## TCD1 tRNA threonylcarbamoyladenosine dehydratase 1 in Saccharomyces cerevisiae [P38756]

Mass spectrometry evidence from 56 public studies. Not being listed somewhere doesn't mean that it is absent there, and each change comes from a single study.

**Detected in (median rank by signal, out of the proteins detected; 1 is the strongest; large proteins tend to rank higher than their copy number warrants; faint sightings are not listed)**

cultured cells; no. 1800 of 3700 (47 studies, middle half 1600 to 2000)

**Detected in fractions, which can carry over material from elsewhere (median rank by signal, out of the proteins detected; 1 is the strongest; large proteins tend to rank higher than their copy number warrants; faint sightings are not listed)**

cultured cells, carbonate-washed membranes; no. 420 of 2900 (1 study)
cultured cells, mitochondria; no. 460 of 2800 (5 studies, 230 to 1000)
cultured cells, vacuolar membrane; no. 580 of 2600 (1 study)
cultured cells, 1,000 g pellet; no. 840 of 3900 (1 study)
cultured cells, crude membranes; no. 830 of 3500 (1 study)
cultured cells, nucleus; no. 840 of 3400 (2 studies)
cultured cells, 3,000 g pellet; no. 920 of 3900 (1 study)

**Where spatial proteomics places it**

mitochondrion; yeast cells

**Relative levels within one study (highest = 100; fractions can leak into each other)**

fractions of cultured cells: ER membranes, Rtn1 immunoisolation 100, carbonate-washed membranes 84, crude membranes 45, whole 29
fractions of cultured cells: 1,000 g pellet 100, 3,000 g pellet 94, 6,000 g pellet 30, 78,000 g pellet 2, down to 12,000 g pellet 1

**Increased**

desiccated and rehydrated soluble fraction vs total lysate [clarified lysate of Saccharomyces cerevisiae BY4742 cells from log-phase culture]: 2.9× (n=3)

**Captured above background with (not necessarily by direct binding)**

intermembrane space APEX vs no APEX, wild type [streptavidin pull-downs of biotinylated proteins from isolated mitochondria of Saccharomyces cerevisiae]: quantified only in WT IMS-APEX (n=4)

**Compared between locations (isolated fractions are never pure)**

Elo3-isolated ER membranes vs whole cell lysate [Saccharomyces cerevisiae cells expressing Elo3 bait grown in SCD complete medium]: 3.7× higher (n=3)
Rtn1-isolated ER membranes vs whole cell lysate [Saccharomyces cerevisiae cells expressing Rtn1 bait grown in SCD complete medium]: 3.6× higher (n=3)

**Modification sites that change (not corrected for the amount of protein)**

S339 phosphorylation (P38756): 8 days of starvation vs exponential growth, both untreated [Saccharomyces cerevisiae cells grown in SD medium]: quantified only in day 8 untreated (n=3)